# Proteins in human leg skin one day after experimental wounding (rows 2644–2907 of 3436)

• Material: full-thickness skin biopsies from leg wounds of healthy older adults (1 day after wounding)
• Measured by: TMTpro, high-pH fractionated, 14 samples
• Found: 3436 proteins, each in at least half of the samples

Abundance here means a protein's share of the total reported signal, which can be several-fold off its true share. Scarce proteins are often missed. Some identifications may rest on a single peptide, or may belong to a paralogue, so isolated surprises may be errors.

gene name	amount (ppm)	found in
IL16	23	14/14
EIF3K	23	14/14
RBX1	23	10/14
MCM6	23	14/14
MINK1	23	14/14
DNPH1	23	14/14
POLR2H	23	14/14
PPP1R14B	23	14/14
TRIAP1	23	9/14
FKBP2	22	14/14
SLFN5	22	14/14
STAT5A	22	9/14
PRPSAP1	22	14/14
SRPX	22	14/14
SURF4	22	14/14
UAP1L1	22	14/14
FIP1L1	22	10/14
FIS1	22	14/14
COLGALT1	22	9/14
LAMTOR1	22	14/14
RANGAP1	22	9/14
ISG15	22	14/14
GALT	22	14/14
PEX19	22	9/14
FILIP1L	22	9/14
MPI	22	14/14
IGKV2D-24	22	14/14
LUC7L3	22	14/14
TBL1XR1	22	14/14
DTD1	22	9/14
RRAGC	22	14/14
MCM5	22	14/14
NHLRC2	22	14/14
ANKRD61	22	14/14
ARPIN	22	9/14
ZC3H14	21	9/14
RBM39	21	9/14
TCIRG1	21	9/14
KRTDAP	21	14/14
IGHV3-64D	21	14/14
PRPSAP2	21	14/14
LUZP1	21	14/14
ATP6V0A1	21	14/14
GALM	21	9/14
ARRB1	21	9/14
ITPRID2	21	10/14
FN3K	21	10/14
TBC1D10B	21	10/14
ITGB5	21	14/14
CPT2	21	14/14
DNAJC2	21	14/14
PPP6R3	21	9/14
IRF6	21	9/14
GCSH	20	14/14
CHMP5	20	10/14
SKIC3	20	10/14
APBB1IP	20	14/14
NSDHL	20	14/14
HIP1R	20	14/14
NRBP1	20	14/14
NACA2	20	10/14
QRICH1	20	9/14
MRPL12	20	14/14
UBXN6	20	9/14
FCGR3A	20	9/14
RWDD1	20	9/14
IGHV3-43D	20	9/14
SDF2L1	20	14/14
NDUFA13	20	14/14
GYS1	20	14/14
DNAJB4	20	14/14
CHMP2A	20	14/14
ATP5MG	20	14/14
CDH5	20	9/14
EMC1	20	10/14
MCM4	20	14/14
CLASP1	20	14/14
LIMS2	20	14/14
SYNPO	20	9/14
DCXR	20	9/14
C11orf54	20	10/14
IGHV3-38-3	20	14/14
FKBP8	19	14/14
RAB13	19	9/14
PRPF3	19	14/14
TOP1	19	9/14
ACE	19	10/14
GBP2	19	14/14
TOP2B	19	9/14
PHLDB2	19	9/14
RAC2	19	14/14
GIPC1	19	14/14
CPXM1	19	14/14
EPN1	19	14/14
HGH1	19	9/14
SPRR1A	19	14/14
MCM2	19	14/14
IGHV4-30-2	19	10/14
CAMK1D	19	9/14
RBM42	19	10/14
VAMP8	19	9/14
TMED4	19	14/14
LPCAT2	19	14/14
PDP1	19	14/14
GCDH	19	14/14
MAPRE3	19	9/14
CERT1	19	9/14
NOC2L	19	10/14
POTEF	19	10/14
RBSN	19	9/14
MCMBP	19	14/14
COMMD3	19	14/14
CCN2	19	14/14
AFG2A	19	14/14
SEL1L	19	14/14
EML3	19	9/14
PC	19	10/14
CCDC43	19	9/14
SUOX	19	9/14
RNF114	19	14/14
PPP2CA	18	14/14
GOPC	18	9/14
SPCS3	18	9/14
NUDT19	18	14/14
HM13	18	14/14
RBM14	18	9/14
LUC7L	18	9/14
NUP37	18	14/14
MRTFB	18	10/14
ANKRD65	18	9/14
MGP	18	10/14
GRPEL1	18	14/14
TOMM40	18	14/14
CALCOCO1	18	10/14
PTBP3	18	14/14
SLC15A4	18	9/14
SZRD1	18	9/14
RAI14	18	14/14
DYNLT3	18	9/14
TBC1D1	18	9/14
EXOSC4	18	9/14
PWP1	18	9/14
COPS8	18	14/14
PLTP	18	10/14
TBCC	18	9/14
PES1	18	14/14
NUP88	18	9/14
PECR	18	14/14
TMEM245	18	9/14
NOL3	18	14/14
HBZ	18	14/14
MOB1B	18	14/14
NBN	18	9/14
BIN2	18	9/14
PITRM1	18	9/14
ATP6V1F	18	9/14
APIP	18	14/14
EXOC7	17	14/14
NCEH1	17	14/14
LBR	17	14/14
FAM83B	17	10/14
TRADD	17	9/14
IGLV1-44	17	14/14
MMP1	17	9/14
PALS1	17	10/14
ARL2	17	14/14
ACTR10	17	14/14
UBL4A	17	14/14
GATM	17	9/14
CSTF2	17	9/14
LGALS9	17	14/14
G3BP2	17	14/14
MYO6	17	10/14
CRAT	17	9/14
KIF13A	17	14/14
PMPCB	17	9/14
MAPKAPK2	17	9/14
RPL36	17	9/14
STX3	17	10/14
CHMP3	17	14/14
BID	17	14/14
STARD5	17	14/14
EIF2B4	17	14/14
APOF	17	9/14
CUL1	17	10/14
BROX	17	10/14
RBM27	17	9/14
GON7	17	14/14
RAB4A	16	9/14
CCL18	16	9/14
ARHGAP17	16	14/14
ILVBL	16	10/14
NLRC3	16	14/14
MRPL50	16	10/14
MT-ATP6	16	14/14
CCAR1	16	10/14
CPVL	16	14/14
PTPRS	16	9/14
WAS	16	9/14
GNL1	16	14/14
GOLPH3	16	9/14
IGKV1D-39	16	10/14
CAP2	16	14/14
HNRNPCL1	16	14/14
TUBB1	16	9/14
NDUFA9	16	14/14
DUSP23	16	14/14
THOC5	16	9/14
FCGBP	16	9/14
GUK1	16	14/14
HMGCS1	16	14/14
ADGRE5	16	14/14
NUDT9	16	9/14
NCBP1	16	14/14
VASN	16	9/14
BNIPL	16	14/14
SERPINA10	16	14/14
CNTN1	16	10/14
TIMM44	16	9/14
SYPL1	16	14/14
BCL2L13	16	9/14
VPS11	16	9/14
ACAP2	16	10/14
RHEB	16	14/14
SCAF4	16	10/14
IFI35	16	9/14
SNRNP40	16	9/14
CSTF2T	16	9/14
HCFC1	16	14/14
AKAP8	16	14/14
RBM22	16	14/14
ITPA	15	14/14
TOR1A	15	9/14
COMMD9	15	9/14
TST	15	14/14
DTX3L	15	9/14
DNAJC5	15	14/14
RBKS	15	14/14
TIA1	15	9/14
PDHX	15	9/14
PRPF31	15	9/14
PMFBP1	15	9/14
NUFIP2	15	14/14
FUCA1	15	14/14
DNAJC17	15	9/14
PCDH1	15	9/14
SUN1	15	9/14
EEF1E1	15	14/14
CFAP20	15	14/14
IDI1	15	14/14
MTREX	15	9/14
SETD7	15	14/14
ECPAS	15	14/14
WDR11	15	14/14
PLCG2	15	9/14
DNAJB12	15	14/14
IGHV1-18	15	10/14
CA12	15	10/14
PPM1A	15	10/14
NRP1	15	14/14
CLUH	15	9/14
KLK13	15	10/14
PTRHD1	15	14/14
SELENOF	15	14/14